LOC100804561 (Bulb-type lectin domain-containing protein), Glycine max

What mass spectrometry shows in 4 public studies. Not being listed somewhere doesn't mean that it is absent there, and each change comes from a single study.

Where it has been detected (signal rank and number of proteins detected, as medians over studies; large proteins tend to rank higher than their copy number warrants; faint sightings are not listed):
- seed; rank 1100 of 3500 (1 study)
- radicle; rank 1100 of 3100 (1 study)
- root; rank 1800 of 5500 (1 study)
- alternative protein food; rank 1600 of 4300 (1 study)

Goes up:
- roots including hypocotyl of 4-day-old soybean seedlings, cultivar Enrei; flooding (2 days) vs non-flooded, in wild type: 2.3× (n=3)
- roots including hypocotyl of 4-day-old soybean seedlings, flooding-tolerant mutant line; flooding (2 days) vs non-flooded, in mutant line: 1.7× (n=3)